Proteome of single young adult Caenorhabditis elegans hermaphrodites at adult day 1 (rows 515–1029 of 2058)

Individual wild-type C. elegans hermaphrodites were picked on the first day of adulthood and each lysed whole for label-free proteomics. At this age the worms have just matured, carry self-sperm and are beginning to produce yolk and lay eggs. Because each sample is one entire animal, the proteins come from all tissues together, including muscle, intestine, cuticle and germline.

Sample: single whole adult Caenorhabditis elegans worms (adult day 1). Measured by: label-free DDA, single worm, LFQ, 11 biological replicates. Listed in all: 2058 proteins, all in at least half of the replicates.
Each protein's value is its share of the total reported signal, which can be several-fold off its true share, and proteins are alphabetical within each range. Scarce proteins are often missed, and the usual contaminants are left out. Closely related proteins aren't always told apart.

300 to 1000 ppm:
acdh-10 (Probable medium-chain specific acyl-CoA dehydrogenase 10, mitochondrial)
acdh-3 (Acyl CoA DeHydrogenase)
asg-1 (Probable ATP synthase subunit g 1, mitochondrial)
asp-2 (Peptidase A1 domain-containing protein)
asp-5 (Peptidase A1 domain-containing protein)
bicd-1 (Protein bicaudal D homolog)
C14F11.4 (AIP3 domain-containing protein)
CELE_F59B1.2 (Secreted protein)
CELE_Y54F10AM.5 (NADH dehydrogenase [ubiquinone] 1 alpha subcomplex subunit 8)
CELE_ZK1321.4 (PDZ domain-containing protein)
cey-3 (CSD domain-containing protein)
cox-6A (Cytochrome c oxidase subunit 6A, mitochondrial)
ctps-1 (CTP synthase)
eif-3.B (Eukaryotic translation initiation factor 3 subunit B)
F08B12.4 (Uncharacterized protein F08B12.4)
F49C12.11 (Translation machinery-associated protein 7 homolog)
fbp-1 (Fructose-bisphosphatase)
fkb-6 (Peptidylprolyl isomerase)
glh-1 (ATP-dependent RNA helicase glh-1)
gpi-1 (Glucose-6-phosphate isomerase)
gyg-1 (Glycogenin-1)
hadb-1 (Probable 3-ketoacyl-CoA thiolase)
hsp-4 (Endoplasmic reticulum chaperone BiP homolog)
icl-1 (Bifunctional glyoxylate cycle protein)
idhg-1 (Isocitrate dehydrogenase)
ifa-1 (Intermediate filament protein ifa-1)
ife-1 (Eukaryotic translation initiation factor 4E-1)
lec-3 (32 kDa beta-galactoside-binding lectin lec-3)
ndua-12 (Probable NADH dehydrogenase [ubiquinone] 1 alpha subcomplex subunit 12)
nspg-9 (Nematode Specific Peptide family)
pam-1 (Puromycin-sensitive aminopeptidase)
pars-1 (Prolyl-tRNA synthetase)
pas-5 (Proteasome subunit alpha type-5)
pbs-1 (Proteasome subunit beta)
pbs-7 (Proteasome subunit beta)
pccb-1 (Propionyl Coenzyme A Carboxylase Beta subunit)
rme-1 (Receptor Mediated Endocytosis)
rop-1 (RNA-binding protein RO60)
rpl-39 (Large ribosomal subunit protein eL39)
rpn-1 (26S proteasome non-ATPase regulatory subunit 2)
rpn-2 (26S proteasome non-ATPase regulatory subunit 1)
rpt-4 (Probable 26S proteasome regulatory subunit 10B)
sdha-1 (Succinate dehydrogenase [ubiquinone] flavoprotein subunit, mitochondrial)
T25B9.9 (6-phosphogluconate dehydrogenase, decarboxylating)
tars-1 (Threonine--tRNA ligase, cytoplasmic)
tcc-1 (Transmembrane and Coiled-Coil protein)
tomm-20 (Mitochondrial import receptor subunit TOM20 homolog)
vha-9 (Probable V-type proton ATPase subunit F)
wars-1 (Tryptophanyl-tRNA synthetase)
yars-1 (Tyrosine--tRNA ligase)
zig-12 (Ig-like domain-containing protein)
ZK686.3 (Probable dolichyl-diphosphooligosaccharide--protein glycosyltransferase subunit 3)

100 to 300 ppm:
aagr-3 (DUF5110 domain-containing protein)
aass-1 (Lysine ketoglutarate reductase)
abce-1 (ABC transporter, class E)
abcf-1 (ABC transporter, class F)
abcf-2 (ABC transporter, class F)
abcf-3 (ABC transporter, class F)
acdh-11 (Acyl-CoA dehydrogenase family member 11)
acdh-12 (Acyl CoA DeHydrogenase)
acdh-7 (Acyl CoA DeHydrogenase)
acdh-9 (Acyl CoA DeHydrogenase)
acs-13 (Arachidonate--CoA ligase)
acs-4 (Fatty Acid CoA Synthetase family)
adah-1 (A_deaminase domain-containing protein)
adh-5 (Alcohol dehydrogenase class-3)
ads-1 (Alkyldihydroxyacetonephosphate synthase)
adsl-1 (Adenylosuccinate lyase)
alg-1 (Protein argonaute)
alh-3 (10-formyltetrahydrofolate dehydrogenase)
alh-4 (Aldehyde dehydrogenase)
alh-6 (Multifunctional fusion protein)
alp-1 (ALP/Enigma encoding)
ampd-1 (AMP deaminase)
app-1 (Xaa-Pro aminopeptidase app-1)
aprt-1 (Adenine phosphoribosyltransferase)
apy-1 (Apyrase apy-1)
arf-3 (ADP-Ribosylation Factor homolog)
arp-1 (Actin-Related Proteins)
art-1 (Probable very-long-chain enoyl-CoA reductase art-1)
asp-13 (Peptidase A1 domain-containing protein)
asp-3 (Aspartic protease 3)
atad-3 (ATPase family AAA domain-containing protein 3)
atln-1 (GB1/RHD3-type G domain-containing protein)
attf-2 (AT hook Transcription Factor family)
B0250.5 (Probable 3-hydroxyisobutyrate dehydrogenase, mitochondrial)
B0272.3 (Probable 3-hydroxyacyl-CoA dehydrogenase B0272.3)
B0495.7 (Putative endoplasmic reticulum metallopeptidase 1-A)
B0507.8 (Protein containing ALS2cr12 (ALS2CR12) signature)
baf-1 (Barrier-to-autointegration factor 1)
bcat-1 (Branched-chain-amino-acid aminotransferase, cytosolic)
bckd-1A (2-oxoisovalerate dehydrogenase subunit alpha, mitochondrial)
byn-1 (Uncharacterized protein byn-1)
C05C10.3 (Probable succinyl-CoA:3-ketoacid coenzyme A transferase, mitochondrial)
C06A6.4 (N-acyl-L-amino-acid amidohydrolase)
C08E8.4 (NADAR domain-containing protein)
C16A3.5 (Complex I-B22)
C16C10.8 (Uncharacterized protein C16C10.8)
C18E9.4 (Complex I-B12)
C23H3.2 (DUF3810 domain-containing protein)
C27H6.8 (MYG1 protein C27H6.8)
C29F7.3 (UMP-CMP kinase 1)
C32D5.8 (Thioredoxin domain-containing protein)
C34C12.8 (GrpE protein homolog, mitochondrial)
C37C3.2 (Eukaryotic translation initiation factor 5)
cah-4 (Alpha-carbonic anhydrase domain-containing protein)
calu-1 (CALUmenin (Calcium-binding protein) homolog)
cars-1 (Cysteinyl-tRNA synthetase)
cas-1 (Adenylyl cyclase-associated protein)
catp-3 (Cation_ATPase_N domain-containing protein)
ccar-1 (SAP domain-containing protein)
cdc-48.2 (Transitional endoplasmic reticulum ATPase homolog 2)
CELE_E01G4.6 (CPG4 domain-containing protein)
CELE_F08F3.4 (Epimerase domain-containing protein)
CELE_F20G2.2 (DeHydrogenases, Short chain)
CELE_F28B4.3 (C-type LECtin)
CELE_F32A11.1 (Mitochondrial import inner membrane translocase subunit Tim21)
CELE_F33D11.10 (RNA helicase)
CELE_F37C12.3 (Acyl carrier protein)
CELE_F41E6.12 (DUF19 domain-containing protein)
CELE_F42G8.10 (Complex I-ESSS)
CELE_F44E7.4 (Insulin-degrading enzyme)
CELE_F45H10.3 (Complex I-B14.5a)
CELE_F46G10.1 (BTB domain-containing protein)
CELE_F46H5.7 (AMPK1_CBM domain-containing protein)
CELE_F48E8.3 (FAD_binding_2 domain-containing protein)
CELE_F49E2.5 (Nucleolar protein 16)
CELE_F53F4.11 (Ribosomal L1 domain-containing protein)
CELE_F53H4.2 (DUF19 domain-containing protein)
CELE_F54D5.12 (FAD-binding PCMH-type domain-containing protein)
CELE_F55B11.2 (DUF19 domain-containing protein)
CELE_F55B11.3 (DUF19 domain-containing protein)
CELE_F56A8.3 (Disease resistance R13L4/SHOC-2-like LRR domain-containing protein)
CELE_F59C6.5 (NADH dehydrogenase [ubiquinone] 1 beta subcomplex subunit 10)
CELE_H03A11.2 (NLPC_P60 domain-containing protein)
CELE_K04C2.2 (DNA polymerase V)
CELE_K06G5.1 (VWFA domain-containing protein)
CELE_K07E3.4 (Formate--tetrahydrofolate ligase)
CELE_K09E2.3 (DUF1513 domain-containing protein)
CELE_K12C11.1 (AMP_N domain-containing protein)
CELE_R05F9.6 (Phosphoglucomutase (alpha-D-glucose-1,6-bisphosphate-dependent))
CELE_R05H5.3 (Thioredoxin domain-containing protein)
CELE_R151.2 (Ribose-phosphate diphosphokinase)
CELE_T03F1.11 (EF-hand domain-containing protein)
CELE_T07C4.3 (ANK_REP_REGION domain-containing protein)
CELE_T08G11.1 (Vacuolar protein sorting-associated protein 13)
CELE_T09B4.8 (Alanine--glyoxylate aminotransferase 2, mitochondrial)
CELE_T12D8.10 (BolA family protein)
CELE_T14G8.3 (Hypoxia up-regulated protein 1)
CELE_T19B10.2 (DUF19 domain-containing protein)
CELE_T23E7.2 (Fibronectin type-III domain-containing protein)
CELE_T25C12.3 (C-type LECtin)
CELE_T28D6.6 (OBG-type G domain-containing protein)
CELE_Y37E3.17 (Dimethylglycine dehydrogenase, mitochondrial)
CELE_Y39B6A.1 (Histidine-rich glycoprotein-like)
CELE_Y39G8B.1 (Aldo_ket_red domain-containing protein)
CELE_Y43F4B.5 (Phosphoglucomutase-2)
CELE_Y43F8B.1 (Prion-like-(Q/N-rich)-domain-bearing protein)
CELE_Y47G6A.22 (DeHydrogenases, Short chain)
CELE_Y48G10A.1 (S-formylglutathione hydrolase)
CELE_Y51H7C.1 (CLIP domain-containing serine protease)
CELE_Y54E5A.5 (Polysaccharide biosynthesis domain-containing protein)
CELE_Y55F3AM.13 (FH2 domain-containing protein)
CELE_Y63D3A.7 (Complex I-B8)
CELE_Y66D12A.9 (Proteasome activator complex subunit 3)
CELE_Y69E1A.5 (Phosphatidylethanolamine-binding protein)
CELE_Y71H10B.1 (Cytosolic purine 5'-nucleotidase)
CELE_Y71H2AM.11 (M20_dimer domain-containing protein)
CELE_Y71H2AM.4 (NADH dehydrogenase [ubiquinone] 1 subunit C2)
CELE_Y94H6A.10 (Ulp1 protease family, C-terminal catalytic domain containing protein)
CELE_ZC247.1 (63 kDa sperm flagellar membrane protein)
CELE_ZC373.2 (Secreted protein)
CELE_ZK1055.7 (Protein F37C4.5)
CELE_ZK1320.9 (Acetyl-CoA deacylase)
CELE_ZK809.3 (Complex I-B17)
CELE_ZK813.3 (FIP (Fungus-Induced Protein) Related)
chch-3 (MICOS complex subunit MIC19)
chdp-1 (Calponin homology domain-containing protein)
cisd-1 (ZnF_CDGSH domain-containing protein)
cisd-3.2 (CDGSH Iron Sulfur Domain protein homolog)
clec-47 (C-type lectin domain-containing protein)
clec-63 (C-type LECtin)
clic-1 (Clathrin light chain)
clik-3 (CaLponIn-liKe proteins)
col-106 (Col_cuticle_N domain-containing protein)
col-124 (Col_cuticle_N domain-containing protein)
col-140 (Col_cuticle_N domain-containing protein)
copa-1 (Coatomer subunit alpha)
copb-1 (Coatomer subunit beta)
copb-2 (Probable coatomer subunit beta')
copd-1 (Probable coatomer subunit delta)
cope-1 (Coatomer subunit epsilon)
copg-1 (Probable coatomer subunit gamma)
cox-7c (Cytochrome c oxidase polypeptide VIIc)
cpn-1 (CPN-1)
cpna-2 (Copine family protein 2)
cpr-5 (Cathepsin B-like cysteine proteinase 5)
cpr-6 (Cathepsin B-like cysteine proteinase 6)
cpr-9 (Pept_C1 domain-containing protein)
cpt-2 (Calponin-homology (CH) domain-containing protein)
cpz-2 (Cathepsin X)
csn-4 (COP9 signalosome complex subunit 4)
csq-1 (Calsequestrin)
csr-1 (Piwi domain-containing protein)
ctsa-2 (Carboxypeptidase)
cuc-1 (Copper chaperone)
cyn-6 (Peptidyl-prolyl cis-trans isomerase 6)
cysl-1 (Cysteine synthase 1)
cysl-2 (Bifunctional L-3-cyanoalanine synthase/cysteine synthase)
cytb-5.2 (Cytochrome b5 heme-binding domain-containing protein)
daf-22 (Non-specific lipid-transfer protein-like 2)
dao-5 (Nucleolar protein dao-5)
dbt-1 (Lipoamide acyltransferase component of branched-chain alpha-keto acid dehydrogenase complex, mitochondrial)
ddx-17 (RNA helicase)
deb-1 (Vinculin)
dhs-12 (DeHydrogenases, Short chain)
dhs-6 (SCP2 domain-containing protein)
dig-1 (Mesocentin)
djr-1.1 (Glutathione-independent glyoxalase DJR-1.1)
dlat-2 (2-oxoacid_dh domain-containing protein)
dnj-12 (DNaJ domain (Prokaryotic heat shock protein))
dnj-29 (J domain-containing protein)
dpt-1 (Dipeptidyl peptidase 3)
dpy-18 (Prolyl 4-hydroxylase subunit alpha-1)
dpy-30 (Dosage compensation protein dpy-30)
dpyd-1 (Dihydropyrimidine dehydrogenase [NADP(+)])
dsc-4 (Microsomal triglyceride transfer protein homolog)
dyn-1 (Dynamin)
ech-7 (Enoyl-CoA Hydratase)
egl-45 (Eukaryotic translation initiation factor 3 subunit A)
eif-1 (SUI1 domain-containing protein)
eif-1.a (Eukaryotic translation initiation factor 4C)
eif-2A (Eukaryotic translation initiation factor 2A)
eif-2alpha (Eukaryotic translation initiation factor 2 subunit 1)
eif-2beta (Eukaryotic translation initiation factor 2 subunit 2)
eif-3.C (Eukaryotic translation initiation factor 3 subunit C)
eif-3.D (Eukaryotic translation initiation factor 3 subunit D)
eif-3.E (Eukaryotic translation initiation factor 3 subunit E)
eif-3.F (Eukaryotic translation initiation factor 3 subunit F)
eif-3.G (Eukaryotic translation initiation factor 3 subunit G)
eif-3.I (Eukaryotic translation initiation factor 3 subunit I)
eif-3.j (Eukaryotic translation initiation factor 3 30 kDa subunit)
eif-3.K (Eukaryotic translation initiation factor 3 subunit K)
emb-9 (Collagen alpha-1(IV) chain)
ent-2 (Equilibrative Nucleoside Transporter)
erfa-3 (Tr-type G domain-containing protein)
F09E5.8 (Pyridoxal phosphate homeostasis protein)
F13E6.1 (Uncharacterized protein F13E6.1)
F14E5.2 (Golgi apparatus protein 1 homolog)
F26H9.5 (Probable phosphoserine aminotransferase)
F27D4.4 (Zinc finger CCCH domain-containing protein 15 homolog)
F37H8.5 (GILT-like protein F37H8.5)
F38B2.4 (Adenylate kinase isoenzyme 1)
F40A3.3 (Phosphatidylethanolamine-binding protein homolog F40A3.3)
F54A3.5 (MICOS complex subunit Mic10)
famh-136 (FAM161 homolog famh-136)
fars-1 (Phenylalanine--tRNA ligase)
fars-3 (Phenylalanine--tRNA ligase beta subunit)
fasn-1 (3-oxoacyl-[acyl-carrier-protein] reductase)
fat-1 (Omega-3 fatty acid desaturase fat-1)
fat-6 (Delta(9)-fatty-acid desaturase fat-6)
fkb-5 (Peptidylprolyl isomerase)
gale-1 (UDP-glucose 4-epimerase)
gars-1 (Glycine--tRNA ligase)
gas-1 (Probable NADH dehydrogenase [ubiquinone] iron-sulfur protein 2, mitochondrial)
gcsh-2 (Glycine cleavage system H protein)
gcst-1 (Aminomethyltransferase)
gfm-1 (Elongation factor G, mitochondrial)
gldc-1 (Glycine cleavage system P protein)
glrx-10 (Glutaredoxin domain-containing protein)
glrx-5 (Glutaredoxin domain-containing protein)
gly-8 (Probable N-acetylgalactosaminyltransferase 8)
got-2.1 (Aspartate aminotransferase)
gpb-1 (Guanine nucleotide-binding protein subunit beta-1)
gpc-2 (G protein gamma domain-containing protein)
grd-14 (GRounDhog (Hedgehog-like family))
gsp-2 (Serine/threonine-protein phosphatase PP1-beta)
gspd-1 (Glucose-6-phosphate 1-dehydrogenase)
gsr-1 (Glutathione reductase, mitochondrial)
gst-10 (Glutathione S-transferase P 10)
gst-26 (Glutathione S-Transferase)
gst-27 (Glutathione S-Transferase)
gst-39 (Glutathione S-Transferase)
gst-7 (Probable glutathione S-transferase 7)
gyf-1 (GYF domain-containing protein gyf-1)
hacl-1 (2-HydroxyAcyl-CoA Lyase 1)
haf-4 (HAlF transporter (PGP related))
hars-1 (Histidine--tRNA ligase)
hecd-1 (E3 ubiquitin-protein ligase hecd-1)
hil-5 (Histone H1.5)
him-4 (EGF-like domain-containing protein)
hip-1 (TPR_REGION domain-containing protein)
hmg-1.1 (HMG box domain-containing protein)
hpd-1 (4-hydroxyphenylpyruvate dioxygenase)
hpo-19 (NADH-cytochrome b5 reductase)
hpo-34 (ZM domain-containing protein)
hrpk-1 (Heterogeneous nuclear ribonucleoprotein K homolog)
hrpr-1 (Heterogeneous nuclear RibonucleoProtein (HnRNP) R homolog)
hsp-25 (SHSP domain-containing protein)
idh-2 (Isocitrate dehydrogenase)
idhb-1 (Probable isocitrate dehydrogenase [NAD] subunit beta, mitochondrial)
ifc-1 (Intermediate filament protein ifc-1)
ife-2 (Eukaryotic translation initiation factor 4E-2)
ife-3 (Eukaryotic translation initiation factor 4E-3)
ifg-1 (MIF4G domain-containing protein)
ile-1 (ERGIC-53-like protein)
ima-2 (Importin subunit alpha-2)
ima-3 (Importin subunit alpha-3)
immt-1 (MICOS complex subunit MIC60-1)
irg-7 (Protein irg-7)
K11H3.3 (Putative tricarboxylate transport protein, mitochondrial)
K12H4.7 (Putative serine protease K12H4.7)
kin-1 (cAMP-dependent protein kinase catalytic subunit)
kin-19 (Casein kinase I isoform alpha)
kin-3 (Casein kinase II subunit alpha)
lam-2 (Laminin-like protein lam-2)
lap-1 (Leucine aminopeptidase 1)
larp-1 (La-related protein 1)
lars-1 (Leucine--tRNA ligase)
lbp-3 (Fatty acid-binding protein homolog 3)
lbp-5 (Fatty acid-binding protein homolog 5)
ldp-1 (Lipid droplet localized protein)
lec-4 (Galectin)
let-70 (Ubiquitin-conjugating enzyme E2 2)
let-92 (Serine/threonine-protein phosphatase 2A catalytic subunit)
lpd-5 (NADH dehydrogenase [ubiquinone] iron-sulfur protein 4, mitochondrial)
lpd-7 (Pescadillo homolog)
mag-1 (Protein mago nashi homolog)
manf-1 (Mesencephalic astrocyte-derived neurotrophic factor homolog)
map-2 (Methionine aminopeptidase 2)
maph-1.1 (Microtubule-associated protein homolog maph-1.1)
marb-1 (Isochorismatase domain-containing protein)
mars-1 (Methionine--tRNA ligase, cytoplasmic)
mbf-1 (HTH cro/C1-type domain-containing protein)
mca-3 (Calcium-transporting ATPase)
mccc-1 (MethylCrotonoyl-Coenzyme A Carboxylase (Alpha))
mccc-2 (Probable methylcrotonoyl-CoA carboxylase beta chain, mitochondrial)
mek-5 (KH domain-containing protein)
mlc-4 (Myosin regulatory light chain)
mlc-5 (Myosin-2 essential light chain)
mlp-1 (LIM zinc-binding domain-containing protein)
moma-1 (MICOS complex subunit MIC27)
mrpl-12 (Mitochondrial Ribosomal Protein, Large)
mrpl-34 (L51_S25_CI-B8 domain-containing protein)
mtr-4 (mRNA transport homolog 4)
mtrr-1 (Methionine synthase reductase)
mtss-1 (Single-stranded DNA-binding protein, mitochondrial)
ndub-7 (NADH dehydrogenase [ubiquinone] 1 beta subcomplex subunit 7)
nduf-11 (NADH Ubiquinone oxidoreductase Fe-S protein)
nduf-5 (Complex I-15 kDa)
nduf-6 (Probable NADH dehydrogenase [ubiquinone] iron-sulfur protein 6, mitochondrial)
nduf-7 (Probable NADH dehydrogenase [ubiquinone] iron-sulfur protein 7, mitochondrial)
nduf-9 (NmrA domain-containing protein)
nep-17 (NEPrilysin metallopeptidase family)
nex-3 (Annexin)
nifk-1 (RRM domain-containing protein)
nkb-3 (Probable sodium/potassium-transporting ATPase subunit beta-3)
nlp-40 (Neuropeptide-like peptides nlp-40)
nlt-1 (Non-specific lipid-transfer protein-like 1)
nmt-1 (Probable glycylpeptide N-tetradecanoyltransferase)
nmy-1 (Non-muscle MYosin)
nog-1 (Nucleolar GTP-binding protein 1)
npp-6 (Nuclear Pore complex Protein)
npp-9 (Nuclear Pore complex Protein)
nra-2 (Nicalin)
nrfl-1 (Na(+)/H(+) exchange regulatory cofactor-like protein nrfl-1)
nst-1 (Guanine nucleotide-binding protein-like 3 homolog)
nsun-1 (26S rRNA (cytosine-C(5))-methyltransferase nsun-1)
nsun-2 (tRNA (cytosine(34)-C(5))-methyltransferase)
nud-1 (CS domain-containing protein)
nuo-1 (NADH dehydrogenase [ubiquinone] flavoprotein 1, mitochondrial)
nuo-3 (NADH Ubiquinone Oxidoreductase)
nuo-4 (NADH dehydrogenase [ubiquinone] 1 alpha subcomplex subunit 10, mitochondrial)
oig-2 (Ig-like domain-containing protein)
ost-1 (SPARC)
ostb-1 (Dolichyl-diphosphooligosaccharide--protein glycosyltransferase 48 kDa subunit)
ostd-1 (Dolichyl-diphosphooligosaccharide--protein glycosyltransferase subunit 2)
oxy-5 (Uncharacterized protein)
paa-1 (Probable serine/threonine-protein phosphatase PP2A regulatory subunit)
pah-1 (Phenylalanine-4-hydroxylase)
pas-2 (Proteasome subunit alpha type-2)
pas-3 (Proteasome subunit alpha type-4)
pat-12 (Protein pat-12)
pbs-2 (Proteasome subunit beta)
pbs-3 (Proteasome subunit beta type-3)
pbs-4 (Proteasome subunit beta type-2)
pbs-5 (Proteasome subunit pbs-5)
pbs-6 (Proteasome subunit beta type-1)
pcca-1 (Propionyl-CoA carboxylase alpha chain, mitochondrial)
pck-1 (Phosphoenolpyruvate carboxykinase (GTP))
pept-1 (Peptide transporter family 1)
pezo-1 (Piezo-type mechanosensitive ion channel component 1)
pfas-1 (Probable phosphoribosylformylglycinamidine synthase)
pfd-1 (Probable prefoldin subunit 1)
pfd-2 (Prefoldin subunit 2)
pfd-5 (Probable prefoldin subunit 5)
pfd-6 (Probable prefoldin subunit 6)
pfk-1.1 (ATP-dependent 6-phosphofructokinase 1)
pgp-6 (p-GlycoProtein related)
phy-2 (Prolyl 4-hydroxylase subunit alpha-2)
pinn-1 (Peptidyl-prolyl cis-trans isomerase)
plin-1 (Perilipin-1 homolog)
pmp-5 (ABC transmembrane type-1 domain-containing protein)
pod-1 (Coronin-7)
pod-2 (Acetyl-CoA carboxylase)
pqn-22 (ZM domain-containing protein)
pqn-52 (Prion-like-(Q/N-rich)-domain-bearing protein)
pqn-53 (Prion-like-(Q/N-rich)-domain-bearing protein)
pqn-59 (Prion-like (glutamine/asparagine-rich) domain bearing protein pqn-59)
prmt-5 (Protein arginine N-methyltransferase 5)
prp-19 (Pre-mRNA-processing factor 19)
pycr-1 (Pyrroline-5-carboxylate reductase)
pyr-1 (Multifunctional protein pyr-1)
qdpr-1 (Quinoid DihydroPteridine Reductase)
rab-11.1 (Ras-related protein rab-11.1)
rad-23 (UV excision repair protein RAD23)
ran-3 (Regulator of chromosome condensation)
ran-4 (Probable nuclear transport factor 2)
rars-1 (Probable arginine--tRNA ligase, cytoplasmic)
rho-1 (Ras-like GTP-binding protein rhoA)
ribo-1 (Dolichyl-diphosphooligosaccharide--protein glycosyltransferase subunit 1)
rml-1 (UTP--glucose-1-phosphate uridylyltransferase)
rpn-11 (26S proteasome non-ATPase regulatory subunit 14)
rpn-12 (26S proteasome non-ATPase regulatory subunit 8)
rpn-13 (Proteasomal ubiquitin receptor ADRM1 homolog)
rpn-5 (PCI domain-containing protein)
rpn-6.1 (Probable 26S proteasome regulatory subunit rpn-6.1)
rpn-7 (26S proteasome non-ATPase regulatory subunit 6)
rpn-8 (MPN domain-containing protein)
rpn-9 (26S proteasome non-ATPase regulatory subunit 13)
rpt-1 (26S proteasome regulatory subunit 7)
rpt-2 (Probable 26S proteasome regulatory subunit 4)
rpt-3 (Probable 26S proteasome regulatory subunit 6B)
rpt-5 (26S protease regulatory subunit 6A)
rsp-1 (Probable splicing factor, arginine/serine-rich 1)
ruvb-1 (RuvB-like 1)
sar-1 (Small COPII coat GTPase SAR1)
sdha-2 (Succinate dehydrogenase [ubiquinone] flavoprotein subunit, mitochondrial)
sec-11 (Signal peptidase complex catalytic subunit SEC11)
sec-23 (Protein transport protein SEC23)
sec-61.b (Protein transport protein Sec61 subunit beta)
sft-4 (Surfeit locus protein 4 homolog)
skr-1 (Skp1-related protein)
snr-1 (Small nuclear ribonucleoprotein Sm D3)
snr-2 (Probable small nuclear ribonucleoprotein-associated protein B)
snr-3 (Probable small nuclear ribonucleoprotein Sm D1)
snr-4 (Probable small nuclear ribonucleoprotein Sm D2)
snr-6 (Probable small nuclear ribonucleoprotein E)
sod-2 (Superoxide dismutase [Mn] 1, mitochondrial)
spp-5 (Saposin B-type domain-containing protein)
sptl-1 (Serine palmitoyltransferase 1)
sqv-4 (UDP-glucose 6-dehydrogenase)
ssp-10/ssp-19 (Sperm-specific class P protein 10)
ssp-34 (Sperm-specific class P protein 34)
stt-3 (Dolichyl-diphosphooligosaccharide--protein glycosyltransferase subunit stt-3)
sucg-1 (Succinate--CoA ligase [GDP-forming] subunit beta, mitochondrial)
sur-5 (Acetoacetyl-CoA synthetase)
T20B12.7 (Anamorsin homolog)
T22D1.3 (Inosine-5'-monophosphate dehydrogenase)
T28D9.1 (Uncharacterized protein T28D9.1)
taap-1 (TAil-Anchored Protein)
tag-18 (Uncharacterized protein)
tba-4 (Tubulin alpha chain)
tdo-2 (Tryptophan 2,3-dioxygenase)
tin-13 (Mitochondrial import inner membrane translocase subunit tim-13)
tln-1 (Talin)
tmed-10 (GOLD domain-containing protein)
tmed-4 (GOLD domain-containing protein)
tnc-2 (Troponin C, isoform 2)
toe-1 (HEAT repeat-containing protein 1 homolog)
tomm-40 (Mitochondrial import receptor subunit TOM40 homolog)
tpp-2 (Tripeptidyl-peptidase 2)
trip-4 (ASC-1)
trm-2a (RRM domain-containing protein)
ttr-15 (Transthyretin-like protein 15)
ttr-16 (Transthyretin-like protein 16)
ttr-18 (TransThyretin-Related family domain)
ttr-2 (Transthyretin-like protein 2)
ttr-48 (TransThyretin-Related family domain)
ttr-51 (TransThyretin-Related family domain)
ttx-7 (Inositol monophosphatase ttx-7)
txdc-12.2 (ThioredoXin Domain Containing protein homolog)
txdc-17 (Thioredoxin domain-containing protein 17)
txl-1 (ThioredoXin-Like)
ubc-13 (Ubiquitin-conjugating enzyme E2 13)
ubh-4 (Ubiquitin carboxyl-terminal hydrolase ubh-4)
ubql-1 (Ubiquilin)
ucr-2.3 (Peptidase_M16 domain-containing protein)
uev-1 (Ubiquitin-conjugating enzyme E2 variant 1)
ufm-1 (Ubiquitin-fold modifier 1)
ugt-49 (UDP-glucuronosyltransferase)
ule-2 (Uterine Lumin Expressed/locailized)
ule-4 (UPF0375 protein ule-4)
umps-1 (Uridine 5'-monophosphate synthase)
unc-108 (Ras-related protein Rab-2)
unc-116 (Kinesin heavy chain)
unc-22 (Twitchin)
unc-44 (AO66 ankyrin)
upb-1 (CN hydrolase domain-containing protein)
usp-14 (Ubiquitin carboxyl-terminal hydrolase 14)
vab-10 (GAR domain-containing protein)
vbh-1 (RNA helicase)
vha-5 (V-type proton ATPase 116 kDa subunit a 2)
vpr-1 (Major sperm protein)
wago-1 (Argonaute protein wago-1)
wdr-4 (tRNA (guanine-N(7)-)-methyltransferase non-catalytic subunit)
Y45F10C.4 (UPF0375 protein Y45F10C.4)
Y48B6A.1 (Ribosome biogenesis protein BOP1 homolog)
Y54F10AM.8 (Putative phospholipase B-like 3)
yop-1 (Receptor expression-enhancing protein)
zig-11 (Ig-like domain-containing protein)
ZK1098.4 (Translation initiation factor eIF2B subunit alpha)
ZK1307.1 (Uncharacterized protein ZK1307.1)
ZK512.7 (Uncharacterized protein ZK512.7)
ztf-7 (Zinc finger protein ztf-7)